LOC103639054, 40S ribosomal protein S19, Zea mays

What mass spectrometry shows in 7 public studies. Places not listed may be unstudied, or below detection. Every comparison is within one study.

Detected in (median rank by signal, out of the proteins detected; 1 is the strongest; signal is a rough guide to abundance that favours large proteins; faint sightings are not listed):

  leaf	no. 240 of 1600 (2 studies, 180 to 310)
  root (Zea mays with Herbaspirillum seropedicae)	no. 350 of 1000 (1 study)
  leaf (Zea mays with Bipolaris maydis)	no. 290 of 680 (1 study)
  root	no. 560 of 1600 (2 studies, 540 to 590)

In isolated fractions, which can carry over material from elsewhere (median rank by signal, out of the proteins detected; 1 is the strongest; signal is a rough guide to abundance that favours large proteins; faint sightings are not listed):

  leaf, depleted of abundant proteins	no. 260 of 2100 (1 study)

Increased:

  leaves of popcorn maize seedlings of the osmotic-tolerant inbred line 1824-2; PEG osmotic stress vs control in tolerant line: 1.8-fold (n=3)
  leaves of popcorn maize seedlings of the osmotic-sensitive inbred line 1877-3; PEG osmotic stress vs control in sensitive line: 3.7-fold (n=3)